## Fjoh_1874 Hypothetical lipoprotein in Flavobacterium johnsoniae

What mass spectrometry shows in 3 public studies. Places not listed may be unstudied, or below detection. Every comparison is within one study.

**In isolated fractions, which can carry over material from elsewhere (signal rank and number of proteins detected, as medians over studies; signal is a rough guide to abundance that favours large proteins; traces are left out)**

cultured cells, culture medium; no. 36 of 1200 (1 study)
cultured cells, outer membrane; no. 210 of 1800 (1 study)
cultured cells, membranes; no. 230 of 1600 (1 study)